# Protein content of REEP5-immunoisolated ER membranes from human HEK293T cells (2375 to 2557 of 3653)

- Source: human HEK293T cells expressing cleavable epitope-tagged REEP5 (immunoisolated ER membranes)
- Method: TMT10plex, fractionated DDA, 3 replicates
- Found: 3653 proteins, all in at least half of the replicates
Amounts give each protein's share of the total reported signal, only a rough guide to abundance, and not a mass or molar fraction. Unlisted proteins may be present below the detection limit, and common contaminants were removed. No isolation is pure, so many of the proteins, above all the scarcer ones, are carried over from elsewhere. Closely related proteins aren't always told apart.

symbol	protein id	description	abundance (ppm)	usual location
NAGPA	Q9UK23	N-acetylglucosamine-1-phosphodiester alpha-N-acetylglucosaminidase	11	Golgi
SPRY1	O43609	Protein sprouty homolog 1	11	cytoplasm and membrane
DLC1	Q96QB1	Rho GTPase-activating protein 7	11	cytoplasm and cell junction
JADE3	Q92613	Protein Jade-3	11	
KEAP1	Q14145	Kelch-like ECH-associated protein 1	11	cytoplasm and nucleus
MCTS2	A0A3B3IRV3	Malignant T-cell-amplified sequence 2	11	cytoplasm
PIK3R3	Q92569	Phosphatidylinositol 3-kinase regulatory subunit gamma	11	
C15orf39	Q6ZRI6	Uncharacterized protein C15orf39	11	
LAMP2	P13473	Lysosome-associated membrane glycoprotein 2	11	lysosome and endosome membrane
SARS2	Q9NP81	Serine--tRNA ligase, mitochondrial	11	mitochondrion
PATZ1	Q9HBE1	POZ-, AT hook-, and zinc finger-containing protein 1	11	nucleus
PLA2G15	Q8NCC3	Lysosomal phospholipase A and acyltransferase	11	lysosome and secreted
CDH2	P19022	Cadherin-2	11	cell membrane and sarcolemma
RDH13	Q8NBN7	Retinol dehydrogenase 13	11	mitochondrion
AASS	Q9UDR5	Alpha-aminoadipic semialdehyde synthase, mitochondrial	11	mitochondrion
SDC4	P31431	Syndecan-4	11	membrane and secreted
TWNK	Q96RR1	Twinkle mtDNA helicase	11	mitochondrion
RHBDD1	Q8TEB9	Rhomboid-related protein 4	11	endoplasmic reticulum and mitochondrion
HIF1AN	Q9NWT6	Hypoxia-inducible factor 1-alpha inhibitor	11	nucleus and cytoplasm
FUT10	Q6P4F1	GDP-fucose protein O-fucosyltransferase 3	11	endoplasmic reticulum and Golgi
NGLY1	Q96IV0	Peptide-N(4)-(N-acetyl-beta-glucosaminyl)asparagine amidase	11	cytoplasm
BMPR1A	P36894	Bone morphogenetic protein receptor type-1A	11	cell membrane and cell surface
TMEM168	Q9H0V1	Transmembrane protein 168	11	nucleus
CC2D1B	Q5T0F9	Coiled-coil and C2 domain-containing protein 1B	11	nucleus
CHML	P26374	Rab proteins geranylgeranyltransferase component A 2	11	cytoplasm and cytosol
MANEA	Q5SRI9	Glycoprotein endo-alpha-1,2-mannosidase	11	Golgi
SLC2A1	P11166	Solute carrier family 2, facilitated glucose transporter member 1	11	cell membrane and melanosome
BIRC2	Q13490	Baculoviral IAP repeat-containing protein 2	11	cytoplasm and nucleus
UCKL1	Q9NWZ5	Uridine-cytidine kinase-like 1	11	cytoplasm and nucleus
U2AF1	Q01081	Splicing factor U2AF 35 kDa subunit	11	nucleus
PITHD1	Q9GZP4	PITH domain-containing protein 1	11	cytoplasm
NEMP2	A6NFY4	Nuclear envelope integral membrane protein 2	11	nucleus
IFT140	Q96RY7	Intraflagellar transport protein 140 homolog	11	cytoplasm and cytoskeleton
PKP4	Q99569	Plakophilin-4	11	cell junction and desmosome
C2CD5	Q86YS7	C2 domain-containing protein 5	11	cytoplasmic vesicle membrane and cytoplasm
PICK1	Q9NRD5	PRKCA-binding protein	11	cytoplasm and perinuclear region
RPAP1	Q9BWH6	RNA polymerase II-associated protein 1	11	nucleus
RPF1	Q9H9Y2	Ribosome production factor 1	11	nucleus and nucleolus
GLI3	P10071	Transcriptional activator GLI3	11	nucleus and cytoplasm
RAB11FIP2	Q7L804	Rab11 family-interacting protein 2	11	cell projection and phagocytic cup
ATP11A	P98196	Phospholipid-transporting ATPase IH	11	cell membrane and early endosome
BTN2A2	Q8WVV5	Butyrophilin subfamily 2 member A2	11	membrane
ORC1	Q13415	Origin recognition complex subunit 1	11	nucleus
RNF5	Q99942	E3 ubiquitin-protein ligase RNF5	11	cell membrane and mitochondrion
PRKAA2	P54646	5'-AMP-activated protein kinase catalytic subunit alpha-2	11	cytoplasm and nucleus
HSCB	Q8IWL3	Iron-sulfur cluster co-chaperone protein HscB	11	cytoplasm and mitochondrion
TCTN3	Q6NUS6	Tectonic-3	11	membrane
PCNX1	Q96RV3	Pecanex-like protein 1	11	membrane
ITGA5	P08648	Integrin alpha-5	11	cell membrane and cell junction
RHOBTB3	O94955	Rho-related BTB domain-containing protein 3	11	Golgi
PTGR3	Q8N4Q0	Prostaglandin reductase 3	11	peroxisome
UCK2	Q9BZX2	Uridine-cytidine kinase 2	11	
PRKD3	O94806	Serine/threonine-protein kinase D3	11	cytoplasm and membrane
PACC1	Q9H813	Proton-activated chloride channel	11	cell membrane
AFAP1	Q8N556	Actin filament-associated protein 1	11	cytoplasm and cytoskeleton
BRAF	P15056	Serine/threonine-protein kinase B-raf	11	nucleus and cytoplasm
STXBP5	Q5T5C0	Syntaxin-binding protein 5	11	cytoplasm and cell membrane
SBF1	O95248	Myotubularin-related protein 5	11	cytoplasm and perinuclear region
RPRD1A	Q96P16	Regulation of nuclear pre-mRNA domain-containing protein 1A	11	nucleus
POLR1F	Q3B726	DNA-directed RNA polymerase I subunit RPA43	11	nucleus and nucleolus
ZFAND6	Q6FIF0	AN1-type zinc finger protein 6	11	cytoplasm
CEP57	Q86XR8	Centrosomal protein of 57 kDa	11	nucleus and cytoplasm
HLA-DQB1	P01920	HLA class II histocompatibility antigen, DQ beta 1 chain	11	cell membrane and endoplasmic reticulum
DYNC2LI1	Q8TCX1	Cytoplasmic dynein 2 light intermediate chain 1	11	Golgi and cytoplasm
COPS7B	Q9H9Q2	COP9 signalosome complex subunit 7b	11	cytoplasm and nucleus
MICALL1	Q8N3F8	MICAL-like protein 1	11	recycling endosome membrane and late endosome membrane
BCAT1	P54687	Branched-chain-amino-acid aminotransferase, cytosolic	11	cytoplasm
URGCP	Q8TCY9	Up-regulator of cell proliferation	11	cytoplasm and nucleus
CDKN2AIPNL	Q96HQ2	CDKN2AIP N-terminal-like protein	11	
SOS1	Q07889	Son of sevenless homolog 1	11	
PAK4	O96013	Serine/threonine-protein kinase PAK 4	10	cytoplasm
PFKFB2	O60825	6-phosphofructo-2-kinase/fructose-2,6-bisphosphatase 2	10	
CLK3	P49761	Dual specificity protein kinase CLK3	10	nucleus and cytoplasm
MCFD2	Q8NI22	Multiple coagulation factor deficiency protein 2	10	endoplasmic reticulum and Golgi
MED27	Q6P2C8	Mediator of RNA polymerase II transcription subunit 27	10	nucleus
COQ5	Q5HYK3	2-methoxy-6-polyprenyl-1,4-benzoquinol methylase, mitochondrial	10	mitochondrion
MPDZ	O75970	Multiple PDZ domain protein	10	cell membrane and apical cell membrane
C1GALT1C1	Q96EU7	C1GALT1-specific chaperone 1	10	membrane
MARCKS	P29966	Myristoylated alanine-rich C-kinase substrate	10	cell membrane and cytoplasm
RAB31	Q13636	Ras-related protein Rab-31	10	Golgi and early endosome
SCAMP4	Q969E2	Secretory carrier-associated membrane protein 4	10	membrane
FURIN	P09958	Furin	10	Golgi and cell membrane
MRPS26	Q9BYN8	Small ribosomal subunit protein mS26	10	mitochondrion
BRCA1	P38398	Breast cancer type 1 susceptibility protein	10	nucleus and chromosome
SKP1	P63208	S-phase kinase-associated protein 1	10	
EPHB4	P54760	Ephrin type-B receptor 4	10	cell membrane
STX6	O43752	Syntaxin-6	10	Golgi and recycling endosome membrane
INTS6	Q9UL03	Integrator complex subunit 6	10	nucleus and chromosome
SEPTIN10	Q9P0V9	Septin-10	10	cytoplasm and cytoskeleton
CCNA2	P20248	Cyclin-A2	10	nucleus and cytoplasm
SLCO4A1	Q96BD0	Solute carrier organic anion transporter family member 4A1	10	cell membrane
PDPN	Q86YL7	Podoplanin	10	membrane and cell projection
SMYD3	Q9H7B4	Histone-lysine N-methyltransferase SMYD3	10	cytoplasm and nucleus
INTS6L	Q5JSJ4	Integrator complex subunit 6-like	10	
SMPDL3B	Q92485	Acid sphingomyelinase-like phosphodiesterase 3b	10	secreted and cell membrane
MGST1	P10620	Microsomal glutathione S-transferase 1	10	endoplasmic reticulum and mitochondrion
CTIF	O43310	CBP80/20-dependent translation initiation factor	10	cytoplasm and perinuclear region
CDC42EP1	Q00587	Cdc42 effector protein 1	10	endomembrane system and cytoplasm
RSBN1	Q5VWQ0	Lysine-specific demethylase 9	10	nucleus
WDR4	P57081	tRNA (guanine-N(7)-)-methyltransferase non-catalytic subunit WDR4	10	nucleus and chromosome
PTPRJ	Q12913	Receptor-type tyrosine-protein phosphatase eta	10	cell membrane and cell projection
POMT2	Q9UKY4	Protein O-mannosyl-transferase 2	10	endoplasmic reticulum
TPBG	Q13641	Trophoblast glycoprotein	10	cell membrane
CEP85	Q6P2H3	Centrosomal protein of 85 kDa	10	cytoplasm and cytoskeleton
PARN	O95453	Poly(A)-specific ribonuclease PARN	10	nucleus and cytoplasm
MID1	O15344	E3 ubiquitin-protein ligase Midline-1	10	cytoplasm and cytoskeleton
DNAH1	Q9P2D7	Dynein axonemal heavy chain 1	10	cytoplasm and cytoskeleton
YRDC	Q86U90	Threonylcarbamoyl-AMP synthase	10	cytoplasm and mitochondrion
LASP1	Q14847	LIM and SH3 domain protein 1	10	cytoplasm and cell cortex
JMY	Q8N9B5	Junction-mediating and -regulatory protein	9.9	nucleus and cytoplasmic vesicle
NT5C	Q8TCD5	5'(3')-deoxyribonucleotidase, cytosolic type	9.9	cytoplasm
DDX51	Q8N8A6	ATP-dependent RNA helicase DDX51	9.9	nucleus and nucleolus
DDX49	Q9Y6V7	Probable ATP-dependent RNA helicase DDX49	9.9	nucleus and nucleolus
SIRT5	Q9NXA8	NAD-dependent protein deacylase sirtuin-5, mitochondrial	9.9	mitochondrion and cytoplasm
ZNF761	Q86XN6	Zinc finger protein 761	9.9	nucleus
DNAJB2	P25686	DnaJ homolog subfamily B member 2	9.9	cytoplasm and nucleus
CBX2	Q14781	Chromobox protein homolog 2	9.9	nucleus and chromosome
ACVR2B	Q13705	Activin receptor type-2B	9.9	cell membrane
WDR24	Q96S15	GATOR2 complex protein WDR24	9.9	lysosome
FADD	Q13158	FAS-associated death domain protein	9.8	cytoplasm
ZNF354B	Q96LW1	Zinc finger protein 354B	9.8	nucleus
URI1	O94763	Unconventional prefoldin RPB5 interactor 1	9.8	nucleus and cytoplasm
ZMYM3	Q14202	Zinc finger MYM-type protein 3	9.8	nucleus
OCLN	Q16625	Occludin	9.7	cell membrane and cell junction
ABRAXAS1	Q6UWZ7	BRCA1-A complex subunit Abraxas 1	9.7	nucleus
ENTR1	Q96C92	Endosome-associated-trafficking regulator 1	9.7	cytoplasm and early endosome
HLA-DRB1	P01911	HLA class II histocompatibility antigen, DRB1 beta chain	9.7	cell membrane and endoplasmic reticulum
BMPR1B	O00238	Bone morphogenetic protein receptor type-1B	9.7	cell membrane
ABCA2	Q9BZC7	ATP-binding cassette sub-family A member 2	9.7	endosome membrane and lysosome
TRIM21	P19474	E3 ubiquitin-protein ligase TRIM21	9.7	cytoplasm and cytoplasmic vesicle
TPGS1	Q6ZTW0	Tubulin polyglutamylase complex subunit 1	9.7	cytoplasm and cytoskeleton
CAST	P20810	Calpastatin	9.7	
DPYSL4	O14531	Dihydropyrimidinase-related protein 4	9.6	cytoplasm
ANKS1A	Q92625	Ankyrin repeat and SAM domain-containing protein 1A	9.6	cytoplasm and cell projection
FHIP2A	Q5W0V3	FHF complex subunit HOOK interacting protein 2A	9.6	
ZNF594	Q96JF6	Zinc finger protein 594	9.6	nucleus
EPN2	O95208	Epsin-2	9.6	cytoplasm and cytoplasmic vesicle
NRP1	O14786	Neuropilin-1	9.6	secreted and mitochondrion
DDR1	Q08345	Epithelial discoidin domain-containing receptor 1	9.6	cell membrane and secreted
GTF2IRD1	Q9UHL9	General transcription factor II-I repeat domain-containing protein 1	9.6	nucleus
SAV1	Q9H4B6	Protein salvador homolog 1	9.6	nucleus and cytoplasm
SLC20A1	Q8WUM9	Sodium-dependent phosphate transporter 1	9.6	cell membrane
KAT6B	Q8WYB5	Histone acetyltransferase KAT6B	9.6	nucleus
ZWILCH	Q9H900	Protein zwilch homolog	9.6	chromosome and centromere
TMEM134	Q9H6X4	Transmembrane protein 134	9.6	membrane and cytoplasm
INTS11	Q5TA45	Integrator complex subunit 11	9.6	nucleus and cytoplasm
HAT1	O14929	Histone acetyltransferase type B catalytic subunit	9.5	nucleus and mitochondrion
PNPO	Q9NVS9	Pyridoxine-5'-phosphate oxidase	9.5	
MAGED4	Q96JG8	Melanoma-associated antigen D4	9.5	
KDM5A	P29375	Lysine-specific demethylase 5A	9.5	nucleus and nucleolus
DENND11	A4D1U4	DENN domain-containing protein 11	9.5	
OTUD3	Q5T2D3	OTU domain-containing protein 3	9.5	cytoplasm and nucleus
PIGO	Q8TEQ8	GPI ethanolamine phosphate transferase 3, catalytic subunit	9.5	endoplasmic reticulum
EMB	Q6PCB8	Embigin	9.5	cell membrane and synapse
BICRA	Q9NZM4	BRD4-interacting chromatin-remodeling complex-associated protein	9.5	nucleus
TPST1	O60507	Protein-tyrosine sulfotransferase 1	9.5	Golgi
ZNF354A	O60765	Zinc finger protein 354A	9.5	nucleus
ARL15	Q9NXU5	ADP-ribosylation factor-like protein 15	9.5	
ELP3	Q9H9T3	Elongator complex protein 3	9.4	cytoplasm and nucleus
DNPH1	O43598	5-hydroxymethyl-dUMP N-hydrolase	9.4	cytoplasm and nucleus
NEDD1	Q8NHV4	Protein NEDD1	9.4	cytoplasm and cytoskeleton
ZEB2	O60315	Zinc finger E-box-binding homeobox 2	9.4	nucleus and chromosome
CYP4F22	Q6NT55	Ultra-long-chain fatty acid omega-hydroxylase	9.3	endoplasmic reticulum and microsome membrane
ZNF195	O14628	Zinc finger protein 195	9.3	nucleus
ALS2	Q96Q42	Alsin	9.3	
ZNF616	Q08AN1	Zinc finger protein 616	9.3	nucleus
DOCK11	Q5JSL3	Dedicator of cytokinesis protein 11	9.3	
SEC24B	O95487	Protein transport protein Sec24B	9.2	cytoplasmic vesicle and copii-coated vesicle membrane
SNX8	Q9Y5X2	Sorting nexin-8	9.2	early endosome membrane
E2F3	O00716	Transcription factor E2F3	9.2	nucleus
MTPAP	Q9NVV4	Poly(A) RNA polymerase, mitochondrial	9.2	cytoplasm and mitochondrion
MCUR1	Q96AQ8	Mitochondrial calcium uniporter regulator 1	9.1	mitochondrion
PSMD9	O00233	26S proteasome non-ATPase regulatory subunit 9	9.1	
ARAF	P10398	Serine/threonine-protein kinase A-Raf	9.1	
SLC47A1	Q96FL8	Multidrug and toxin extrusion protein 1	9.1	cell membrane and apical cell membrane
EAPP	Q56P03	E2F-associated phosphoprotein	9.1	cytoplasm and nucleus
PAFAH2	Q99487	Platelet-activating factor acetylhydrolase 2, cytoplasmic	9.1	cytoplasm and membrane
SLC41A1	Q8IVJ1	Solute carrier family 41 member 1	9.1	cell membrane and basolateral cell membrane
PEX11B	O96011	Peroxisomal membrane protein 11B	9.1	peroxisome
SIPA1L2	Q9P2F8	Signal-induced proliferation-associated 1-like protein 2	9.1	
TOPORS	Q9NS56	E3 ubiquitin-protein ligase Topors	9.1	nucleus and pml body
TTLL5	Q6EMB2	Tubulin polyglutamylase TTLL5	9.1	cell projection and cilium
ARSB	P15848	Arylsulfatase B	9.1	lysosome and cell surface